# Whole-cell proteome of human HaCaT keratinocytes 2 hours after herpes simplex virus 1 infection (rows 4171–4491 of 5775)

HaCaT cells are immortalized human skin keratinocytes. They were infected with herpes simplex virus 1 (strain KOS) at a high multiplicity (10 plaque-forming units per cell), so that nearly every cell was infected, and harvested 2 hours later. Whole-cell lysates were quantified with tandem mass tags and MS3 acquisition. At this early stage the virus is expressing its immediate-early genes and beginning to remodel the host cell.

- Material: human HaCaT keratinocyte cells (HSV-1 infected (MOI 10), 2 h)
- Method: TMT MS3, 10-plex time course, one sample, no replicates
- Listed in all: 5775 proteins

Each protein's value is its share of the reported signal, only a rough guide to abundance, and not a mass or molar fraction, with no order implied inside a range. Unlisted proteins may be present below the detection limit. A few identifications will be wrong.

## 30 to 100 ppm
Broad substrate specificity ATP-binding cassette transporter ABCG2 (ABCG2) [Q9UNQ0]; Lysophosphatidic acid phosphatase type 6 (ACP6) [Q9NPH0]; Medium-chain acyl-CoA ligase ACSF2, mitochondrial (ACSF2) [Q96CM8]; Actin filament-associated protein 1 (AFAP1) [Q8N556]; LIM domain-containing protein ajuba (AJUBA) [Q96IF1]; RAC-alpha serine/threonine-protein kinase (AKT1) [P31749]; tRNA (carboxymethyluridine(34)-5-O)-methyltransferase ALKBH8 (ALKBH8) [Q96BT7]; Angiomotin-like protein 2 (AMOTL2) [Q9Y2J4]; AMP deaminase 2 (AMPD2) [Q01433]; Annexin A9 (ANXA9) [O76027].
AP-2 complex subunit sigma (AP2S1) [P53680]; Apolipoprotein L2 (APOL2) [Q9BQE5]; Rho guanine nucleotide exchange factor 11 (ARHGEF11) [O15085]; AT-rich interactive domain-containing protein 1B (ARID1B) [Q8NFD5]; ATP synthase F(1) complex subunit delta, mitochondrial (ATP5F1D) [P30049]; B-cell CLL/lymphoma 7 protein family member A (BCL7A) [Q4VC05]; B-cell CLL/lymphoma 7 protein family member C (BCL7C) [Q8WUZ0]; Biogenesis of lysosome-related organelles complex 1 subunit 3 (BLOC1S3) [Q6QNY0]; Bridge-like lipid transfer protein family member 3A (BLTP3A) [Q6BDS2]; Polycomb complex protein BMI-1 (BMI1) [P35226].
BCL2/adenovirus E1B 19 kDa protein-interacting protein 2 (BNIP2) [Q12982]; UPF0461 protein C5orf24 (C5orf24) [Q7Z6I8]; Caspase-7 (CASP7) [P55210]; Coiled-coil domain-containing protein 43 (CCDC43) [Q96MW1]; CD82 antigen (CD82) [P27701]; Cdc42 effector protein 4 (CDC42EP4) [Q9H3Q1]; Cell division control protein 45 homolog (CDC45) [O75419]; Cadherin-2 (CDH2) [P19022]; CCAAT/enhancer-binding protein alpha (CEBPA) [P49715]; Cip1-interacting zinc finger protein (CIZ1) [Q9ULV3].
COMM domain-containing protein 1 (COMMD1) [Q8N668]; COMM domain-containing protein 5 (COMMD5) [Q9GZQ3]; Carboxypeptidase D (CPD) [O75976]; Cytochrome c1, heme protein, mitochondrial (CYC1) [P08574]; D-2-hydroxyglutarate dehydrogenase, mitochondrial (D2HGDH) [Q8N465]; DDB1- and CUL4-associated factor 1 (DCAF1) [Q9Y4B6]; DDB1- and CUL4-associated factor 6 (DCAF6) [Q58WW2]; Deoxycytidine kinase (DCK) [P27707]; Dynactin subunit 6 (DCTN6) [O00399]; dCTP pyrophosphatase 1 (DCTPP1) [Q9H773].
Probable ATP-dependent RNA helicase DDX28 (DDX28) [Q9NUL7]; Probable ATP-dependent RNA helicase DDX59 (DDX59) [Q5T1V6]; Deoxyguanosine kinase, mitochondrial (DGUOK) [Q16854]; Short-chain dehydrogenase/reductase 3 (DHRS3) [O75911]; Putative pre-mRNA-splicing factor ATP-dependent RNA helicase DHX32 (DHX32) [Q7L7V1]; DmX-like protein 2 (DMXL2) [Q8TDJ6]; 2-(3-amino-3-carboxypropyl)histidine synthase subunit 1 (DPH1) [Q9BZG8]; Diphthine methyl ester synthase (DPH5) [Q9H2P9]; tRNA-dihydrouridine(16/17) synthase [NAD(P)(+)]-like (DUS1L) [Q6P1R4]; Cytoplasmic dynein 2 light intermediate chain 1 (DYNC2LI1) [Q8TCX1].
Dual specificity tyrosine-phosphorylation-regulated kinase 1A (DYRK1A) [Q13627]; RNA polymerase II elongation factor ELL (ELL) [P55199]; RNA polymerase II elongation factor ELL2 (ELL2) [O00472]; Very long chain fatty acid elongase 1 (ELOVL1) [Q9BW60]; ER membrane protein complex subunit 4 (EMC4) [Q5J8M3]; Epidermal growth factor receptor kinase substrate 8-like protein 1 (EPS8L1) [Q8TE68]; Four and a half LIM domains protein 3 (FHL3) [Q13643]; FK506-binding protein-like (FKBPL) [Q9UIM3]; Fos-related antigen 2 (FOSL2) [P15408]; Protein furry homolog-like (FRYL) [O94915].
Intron Large complex component GCFC2 (GCFC2) [P16383]; PDZ domain-containing protein GIPC2 (GIPC2) [Q8TF65]; D-glucuronyl C5-epimerase (GLCE) [O94923]; GEM-interacting protein (GMIP) [Q9P107]; Bifunctional UDP-N-acetylglucosamine 2-epimerase/N-acetylmannosamine kinase (GNE) [Q9Y223]; G patch domain-containing protein 1 (GPATCH1) [Q9BRR8]; G2 and S phase-expressed protein 1 (GTSE1) [Q9NYZ3]; Histone H1.1 (H1-1) [Q02539]; Very-long-chain (3R)-3-hydroxyacyl-CoA dehydratase 3 (HACD3) [Q9P035]; HAUS augmin-like complex subunit 6 (HAUS6) [Q7Z4H7].
Protein deacetylase HDAC6 (HDAC6) [Q9UBN7]; E3 ubiquitin-protein ligase HERC2 (HERC2) [O95714]; Heterogeneous nuclear ribonucleoprotein H2 (HNRNPH2) [P55795]; Homer protein homolog 1 (HOMER1) [Q86YM7]; Insulin-like growth factor 1 receptor (IGF1R) [P08069]; 2-hydroxyacyl-CoA lyase 2 (ILVBL) [A1L0T0]; Chromatin-remodeling ATPase INO80 (INO80) [Q9ULG1]; Integrator complex subunit 2 (INTS2) [Q9H0H0]; Interleukin-1 receptor-associated kinase 1 (IRAK1) [P51617]; Probable E3 ubiquitin-protein ligase IRF2BPL (IRF2BPL) [Q9H1B7].
Iron-sulfur cluster assembly 2 homolog, mitochondrial (ISCA2) [Q86U28]; Junctophilin-1 (JPH1) [Q9HDC5]; Protein JTB (JTB) [O76095]; Histone acetyltransferase KAT7 (KAT7) [O95251]; Katanin p80 WD40 repeat-containing subunit B1 (KATNB1) [Q9BVA0]; BTB/POZ domain-containing protein KCTD12 (KCTD12) [Q96CX2]; Trans-3-hydroxy-L-proline dehydratase (L3HYPDH) [Q96EM0]; DNA ligase 4 (LIG4) [P49917]; LIM and calponin homology domains-containing protein 1 (LIMCH1) [Q9UPQ0]; Protein lin-54 homolog (LIN54) [Q6MZP7].
VIP36-like protein (LMAN2L) [Q9H0V9]; Low-density lipoprotein receptor-related protein 8 (LRP8) [Q14114]; Leucine-rich repeat-containing protein 20 (LRRC20) [Q8TCA0]; Protein LTV1 homolog (LTV1) [Q96GA3]; LYR motif-containing protein 4 (LYRM4) [Q9HD34]; Mitotic spindle assembly checkpoint protein MAD2A (MAD2L1) [Q13257]; Mitogen-activated protein kinase 8 (MAPK8) [P45983]; Membrane-bound glycerophospholipid O-acyltransferase 2 (MBOAT2) [Q6ZWT7]; Germinal-center associated nuclear protein (MCM3AP) [O60318]; Mediator of RNA polymerase II transcription subunit 10 (MED10) [Q9BTT4].
Protein MEMO1 (MEMO1) [Q9Y316]; Histidine protein methyltransferase 1 homolog (METTL18) [O95568]; Uroporphyrinogen-III synthase (Mgu) [P10746]; E3 ubiquitin-protein ligase MIB1 (MIB1) [Q86YT6]; 3-mercaptopyruvate sulfurtransferase (MPST) [P25325]; Large ribosomal subunit protein bL21m (MRPL21) [Q7Z2W9]; Large ribosomal subunit protein uL4m (MRPL4) [Q9BYD3]; Myocardin-related transcription factor A (MRTFA) [Q969V6]; Mdm2-binding protein (MTBP) [Q96DY7]; Myotubularin-related protein 10 (MTMR10) [Q9NXD2].
Protein MTSS 2 (MTSS2) [Q765P7]; MYG1 exonuclease (MYG1) [Q9HB07]; N-acetyl-D-glucosamine kinase (NAGK) [Q9UJ70]; NAD(P)H-hydrate epimerase (NAXE) [Q8NCW5]; NADH dehydrogenase [ubiquinone] 1 alpha subcomplex subunit 7 (NDUFA7) [O95182]; NADH dehydrogenase [ubiquinone] 1 beta subcomplex subunit 3 (NDUFB3) [O43676]; NADH dehydrogenase [ubiquinone] iron-sulfur protein 3, mitochondrial (NDUFS3) [O75489]; NADH dehydrogenase [ubiquinone] iron-sulfur protein 7, mitochondrial (NDUFS7) [O75251]; NFU1 iron-sulfur cluster scaffold homolog, mitochondrial (NFU1) [Q9UMS0]; Actin remodeling regulator NHS (NHS) [Q6T4R5].
Nucleoside diphosphate kinase homolog 7 (NME7) [Q9Y5B8]; Probable aminopeptidase NPEPL1 (NPEPL1) [Q8NDH3]; Protein OS-9 (OS9) [Q13438]; Programmed cell death protein 2 (PDCD2) [Q16342]; Myomegalin (PDE4DIP) [Q5VU43]; All trans-polyprenyl-diphosphate synthase PDSS1 (PDSS1) [Q5T2R2]; Peroxisomal biogenesis factor 3 (PEX3) [P56589]; Phosphatase and actin regulator 4 (PHACTR4) [Q8IZ21]; Pleckstrin homology-like domain family A member 2 (PHLDA2) [Q53GA4]; Phosphatidylinositol 3-kinase regulatory subunit beta (PIK3R2) [O00459].
Phosphatidylinositol 5-phosphate 4-kinase type-2 alpha (PIP4K2A) [P48426]; Procollagen-lysine,2-oxoglutarate 5-dioxygenase 2 (PLOD2) [O00469]; Protein phosphatase 1 regulatory subunit 12C (PPP1R12C) [Q9BZL4]; Protein prenyltransferase alpha subunit repeat-containing protein 1 (PTAR1) [Q7Z6K3]; Phosphatidylglycerophosphatase and protein-tyrosine phosphatase 1 (PTPMT1) [Q8WUK0]; 6-pyruvoyl tetrahydrobiopterin synthase (PTS) [Q03393]; Poliovirus receptor (PVR) [P15151]; Ras-related protein Rab-12 (RAB12) [Q6IQ22]; Ras-related protein Rab-21 (RAB21) [Q9UL25]; Ras-related protein Rab-9A (RAB9A) [P51151].
RNA binding protein fox-1 homolog 2 (RBFOX2) [O43251]; Ribosomal biogenesis factor (RBIS) [Q8N0T1]; Ribokinase (RBKS) [Q9H477]; RILP-like protein 1 (RILPL1) [Q5EBL4]; RAB7A-interacting MON1-CCZ1 complex subunit 1 (RIMOC1) [A6NDU8]; Required for meiotic nuclear division protein 1 homolog (RMND1) [Q9NWS8]; E3 ubiquitin-protein ligase RNF169 (RNF169) [Q8NCN4]; Lysine-specific demethylase 9 (RSBN1) [Q5VWQ0]; Sterile alpha motif domain-containing protein 1 (SAMD1) [Q6SPF0]; SAP30-binding protein (SAP30BP) [Q9UHR5].
Protein transport protein Sec61 subunit gamma (SEC61G) [P60059]; Sphingosine-1-phosphate phosphatase 1 (SGPP1) [Q9BX95]; Signal-induced proliferation-associated 1-like protein 1 (SIPA1L1) [O43166]; NAD-dependent protein deacetylase sirtuin-2 (SIRT2) [Q8IXJ6]; Src kinase-associated phosphoprotein 2 (SKAP2) [O75563]; Solute carrier family 12 member 2 (SLC12A2) [P55011]; Adenosine 3'-phospho 5'-phosphosulfate transporter 1 (SLC35B2) [Q8TB61]; Choline transporter-like protein 1 (SLC44A1) [Q8WWI5]; High affinity cationic amino acid transporter 1 (SLC7A1) [P30825]; Son of sevenless homolog 1 (SOS1) [Q07889].
Spatacsin (SPG11) [Q96JI7]; Translocon-associated protein subunit alpha (SSR1) [P43307]; Cohesin subunit SA-1 (STAG1) [Q8WVM7]; Signal transducer and activator of transcription 2 (STAT2) [P52630]; Stathmin-3 (STMN3) [Q9NZ72]; Protein SYS1 homolog (SYS1) [Q8N2H4]; TAF6-like RNA polymerase II p300/CBP-associated factor-associated factor 65 kDa subunit 6L (TAF6L) [Q9Y6J9]; Dimethyladenosine transferase 1, mitochondrial (TFB1M) [Q8WVM0]; Thrombomodulin (THBD) [P07204]; Complex I assembly factor TIMMDC1, mitochondrial (TIMMDC1) [Q9NPL8].
Transmembrane 9 superfamily member 2 (TM9SF2) [Q99805]; Transmembrane 9 superfamily member 4 (TM9SF4) [Q92544]; Transmembrane emp24 domain-containing protein 5 (TMED5) [Q9Y3A6]; Transmembrane protein 87B (TMEM87B) [Q96K49]; Transportin-3 (TNPO3) [Q9Y5L0]; E3 ubiquitin-protein ligase TRIM33 (TRIM33) [Q9UPN9]; tRNA (adenine(58)-N(1))-methyltransferase catalytic subunit TRMT61A (TRMT61A) [Q96FX7]; CCA tRNA nucleotidyltransferase 1, mitochondrial (TRNT1) [Q96Q11]; 18S rRNA aminocarboxypropyltransferase (TSR3) [Q9UJK0]; Tetratricopeptide repeat protein 13 (TTC13) [Q8NBP0].
Gamma-tubulin complex component 3 (TUBGCP3) [Q96CW5]; Gamma-tubulin complex component 4 (TUBGCP4) [Q9UGJ1]; UDP-N-acetylhexosamine pyrophosphorylase-like protein 1 (UAP1L1) [Q3KQV9]; Ubiquitin-conjugating enzyme E2 Q1 (UBE2Q1) [Q7Z7E8]; Ubiquitin domain-containing protein 2 (UBTD2) [Q8WUN7]; Uridine-cytidine kinase 1 (UCK1) [Q9HA47]; Ubiquitin-conjugating enzyme E2 variant 3 (UEVLD) [Q8IX04]; Netrin receptor UNC5B (UNC5B) [Q8IZJ1]; RING finger protein unkempt homolog (UNK) [Q9C0B0]; Vesicle-associated membrane protein 8 (VAMP8) [Q9BV40].
Tryptophan--tRNA ligase, mitochondrial (WARS2) [Q9UGM6]; Actin-binding protein WASF1 (WASF1) [Q92558]; WASH complex subunit 3 (WASHC3) [Q9Y3C0]; WD repeat domain phosphoinositide-interacting protein 4 (WDR45) [Q9Y484]; WD repeat-containing protein 75 (WDR75) [Q8IWA0]; WD repeat-containing protein 89 (WDR89) [Q96FK6]; Xaa-Pro aminopeptidase 3 (XPNPEP3) [Q9NQH7]; Zinc finger and BTB domain-containing protein 7A (ZBTB7A) [O95365]; Palmitoyltransferase ZDHHC17 (ZDHHC17) [Q8IUH5]; Zinc finger C3H1 domain-containing protein (ZFC3H1) [O60293].
E3 ubiquitin-protein ligase ZFP91 (ZFP91) [Q96JP5]; Zinc finger CCCH-type with G patch domain-containing protein (ZGPAT) [Q8N5A5]; Zinc finger MYM-type protein 1 (ZMYM1) [Q5SVZ6]; Zinc finger protein 143 (ZNF143) [P52747]; Zinc finger protein 644 (ZNF644) [Q9H582].

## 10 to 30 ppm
Mitochondrial potassium channel ATP-binding subunit (ABCB8) [Q9NUT2]; Activity-dependent neuroprotector homeobox protein 2 (ADNP2) [Q6IQ32]; 5-aminolevulinate synthase, non-specific, mitochondrial (ALAS1) [P13196]; Aldehyde dehydrogenase family 16 member A1 (ALDH16A1) [Q8IZ83]; Alpha-1,3/1,6-mannosyltransferase ALG2 (ALG2) [Q9H553]; Ankyrin repeat domain-containing protein 34A (ANKRD34A) [Q69YU3]; Serine/threonine-protein phosphatase 6 regulatory ankyrin repeat subunit C (ANKRD52) [Q8NB46]; AP-4 complex subunit beta-1 (AP4B1) [Q9Y6B7]; ADP-ribosylation factor-like protein 8B (ARL8B) [Q9NVJ2]; Histone chaperone ASF1A (ASF1A) [Q9Y294]; V-type proton ATPase subunit S1 (ATP6AP1) [Q15904]; Beta-1,3-glucosyltransferase (B3GLCT) [Q6Y288].
Ubiquitin carboxyl-terminal hydrolase BAP1 (BAP1) [Q92560]; Uncharacterized protein C3orf38 (C3orf38) [Q5JPI3]; CDK2-associated and cullin domain-containing protein 1 (CACUL1) [Q86Y37]; Guided entry of tail-anchored proteins factor CAMLG (CAMLG) [P49069]; Caspase recruitment domain-containing protein 11 (CARD11) [Q9BXL7]; Protein CASC3 (CASC3) [O15234]; Caspase-2 (CASP2) [P42575]; Caspase-3 (CASP3) [P42574]; 3-oxoacyl-[acyl-carrier-protein] reductase (CBR4) [Q8N4T8]; Chromodomain-helicase-DNA-binding protein 6 (CHD6) [Q8TD26]; Clusterin-associated protein 1 (CLUAP1) [Q96AJ1]; Collagen alpha-2(IV) chain (COL4A2) [P08572].
Peroxisomal carnitine O-octanoyltransferase (CROT) [Q9UKG9]; CREB-regulated transcription coactivator 2 (CRTC2) [Q53ET0]; Protein CUSTOS (CUSTOS) [Q96C57]; CXXC motif containing zinc binding protein (CZIB) [Q9NWV4]; m7GpppN-mRNA hydrolase (DCP2) [Q8IU60]; Dynein light chain Tctex-type 1 (DYNLT1) [P63172]; Etoposide-induced protein 2.4 homolog (EI24) [O14681]; ETS-related transcription factor Elf-1 (ELF1) [P32519]; ETS-related transcription factor Elf-2 (ELF2) [Q15723]; N-acetyltransferase ESCO2 (ESCO2) [Q56NI9]; FAST kinase domain-containing protein 3, mitochondrial (FASTKD3) [Q14CZ7]; FLYWCH family member 2 (FLYWCH2) [Q96CP2].
Gametogenetin-binding protein 2 (GGNBP2) [Q9H3C7]; Protein GPR107 (GPR107) [Q5VW38]; Hepatoma-derived growth factor-related protein 3 (HDGFL3) [Q9Y3E1]; Haloacid dehalogenase-like hydrolase domain-containing 5 (HDHD5) [Q9BXW7]; Holliday junction recognition protein (HJURP) [Q8NCD3]; High mobility group protein 20A (HMG20A) [Q9NP66]; Heat shock factor protein 1 (HSF1) [Q00613]; Interferon-induced helicase C domain-containing protein 1 (IFIH1) [Q9BYX4]; Interferon-related developmental regulator 1 (IFRD1) [O00458]; Intraflagellar transport protein 56 (IFT56) [A0AVF1]; Intraflagellar transport protein 70B (IFT70B) [Q8N4P2]; Intraflagellar transport protein 80 homolog (IFT80) [Q9P2H3].
Integrator complex subunit 7 (INTS7) [Q9NVH2]; Integrin beta-5 (ITGB5) [P18084]; Inositol-tetrakisphosphate 1-kinase (ITPK1) [Q13572]; Lysine-specific histone demethylase 2 (KDM1B) [Q8NB78]; Kinesin-like protein KIF18B (KIF18B) [Q86Y91]; Laminin subunit alpha-5 (LAMA5) [O15230]; DISP complex protein LRCH3 (LRCH3) [Q96II8]; Leucine-rich repeat-containing protein 7 (LRRC7) [Q96NW7]; LysM and putative peptidoglycan-binding domain-containing protein 2 (LYSMD2) [Q8IV50]; Dual specificity mitogen-activated protein kinase kinase 7 (MAP2K7) [O14733]; MARVEL domain-containing protein 2 (MARVELD2) [Q8N4S9]; Mediator of RNA polymerase II transcription subunit 31 (MED31) [Q9Y3C7].
Mediator of RNA polymerase II transcription subunit 6 (MED6) [O75586]; Alpha-1,6-mannosylglycoprotein 6-beta-N-acetylglucosaminyltransferase A (MGAT5) [Q09328]; GATOR2 complex protein MIOS (MIOS) [Q9NXC5]; Large ribosomal subunit protein bL33m (MRPL33) [O75394]; Metallothionein-2 (MT2A) [P02795]; Multivesicular body subunit 12A (MVB12A) [Q96EY5]; NADH dehydrogenase [ubiquinone] 1 alpha subcomplex subunit 5 (NDUFA5) [Q16718]; Adaptin ear-binding coat-associated protein 1 (NECAP1) [Q8NC96]; Nuclear receptor-binding protein (NRBP1) [Q9UHY1]; Nuclear exosome regulator NRDE2 (NRDE2) [Q9H7Z3]; 5'-nucleotidase domain-containing protein 3 (NT5DC3) [Q86UY8]; Outer dense fiber protein 2 (ODF2) [Q5BJF6].
4'-phosphopantetheine phosphatase (PANK4) [Q9NVE7]; PHD finger protein 12 (PHF12) [Q96QT6]; PHD finger protein 20-like protein 1 (PHF20L1) [A8MW92]; Phosphatidylinositol 4,5-bisphosphate 3-kinase catalytic subunit beta isoform (PIK3CB) [P42338]; DNA-directed RNA polymerase III subunit RPC3 (POLR3C) [Q9BUI4]; Inositol hexakisphosphate and diphosphoinositol-pentakisphosphate kinase 2 (PPIP5K2) [O43314]; Parathyroid hormone-related protein (PTHLH) [P12272]; R3H and coiled-coil domain-containing protein 1 (R3HCC1) [Q9Y3T6]; Ras-related protein Rab-6A (RAB6A) [P20340]; RCC1-like G exchanging factor-like protein (RCC1L) [Q96I51]; Regulator of G-protein signaling 3 (RGS3) [P49796]; Chaperone Ric-8B (RIC8B) [Q9NVN3].
E3 ubiquitin-protein ligase RING1 (RING1) [Q06587]; Serine/threonine-protein kinase RIO1 (RIOK1) [Q9BRS2]; Runt-related transcription factor 1 (RUNX1) [Q01196]; RUS family member 1 (RUSF1) [Q96GQ5]; Suppressor APC domain-containing protein 2 (SAPCD2) [Q86UD0]; Lysosome membrane protein 2 (SCARB2) [Q14108]; Semaphorin-3A (SEMA3A) [Q14563]; Semaphorin-3D (SEMA3D) [O95025]; Mitochondrial carnitine/acylcarnitine carrier protein (SLC25A20) [O43772]; Solute carrier family 2, facilitated glucose transporter member 1 (SLC2A1) [P11166]; SWI/SNF-related matrix-associated actin-dependent regulator of chromatin subfamily D member 1 (SMARCD1) [Q96GM5]; snRNA-activating protein complex subunit 4 (SNAPC4) [Q5SXM2].
Alpha-synuclein (SNCA) [P37840]; Sorting nexin-9 (SNX9) [Q9Y5X1]; Stonin-1 (STON1) [Q9Y6Q2]; Syntaxin-6 (STX6) [O43752]; Inactive C-alpha-formylglycine-generating enzyme 2 (SUMF2) [Q8NBJ7]; Tapasin (TAPBP) [O15533]; Transcriptional enhancer factor TEF-5 (TEAD3) [Q99594]; Protein-glutamine gamma-glutamyltransferase 2 (TGM2) [P21980]; Transmembrane emp24 domain-containing protein 9 (TMED9) [Q9BVK6]; Quinone oxidoreductase PIG3 (TP53I3) [Q53FA7]; Tripeptidyl-peptidase 1 (TPP1) [O14773]; Terminal uridylyltransferase 4 (TUT4) [Q5TAX3].
UDP-glucose:glycoprotein glucosyltransferase 2 (UGGT2) [Q9NYU1]; Ubiquitin carboxyl-terminal hydrolase 33 (USP33) [Q8TEY7]; WW domain-containing adapter protein with coiled-coil (WAC) [Q9BTA9]; WASH complex subunit 2C (WASHC2C) [Q9Y4E1]; WD repeat-containing protein 76 (WDR76) [Q9H967]; Protein wntless homolog (WLS) [Q5T9L3]; Zinc finger protein 148 (ZNF148) [Q9UQR1]; Zinc finger protein 512 (ZNF512) [Q96ME7].